## CG1902, CG1902, isoform A in Drosophila melanogaster

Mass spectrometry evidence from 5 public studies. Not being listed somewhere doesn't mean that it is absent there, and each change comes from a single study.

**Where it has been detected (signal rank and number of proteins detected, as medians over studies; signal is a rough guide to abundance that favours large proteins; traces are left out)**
S2R+ cells: rank 440 of 4200 (1 study)
midgut: rank 430 of 1400 (1 study)
head: rank 1200 of 5300 (1 study)
whole body: rank 1500 of 3100 (1 study)

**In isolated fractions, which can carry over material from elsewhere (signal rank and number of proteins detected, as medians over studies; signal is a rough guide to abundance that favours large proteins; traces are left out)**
S2 cells, lipid droplets: rank 1200 of 4100 (1 study)